## TRAPPC5 – Trafficking protein particle complex subunit 5, Plasmodium falciparum

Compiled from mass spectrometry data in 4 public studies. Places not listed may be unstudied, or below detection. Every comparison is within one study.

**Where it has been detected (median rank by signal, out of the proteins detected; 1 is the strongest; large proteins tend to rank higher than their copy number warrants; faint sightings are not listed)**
ookinetes	#820 of 1400 (1 study)
asexual blood stage (Plasmodium falciparum with Homo sapiens)	#1900 of 5900 (1 study)
gametocytes	#1800 of 4300 (1 study)
cultured cells	#1800 of 3900 (2 studies, 1600 to 2100)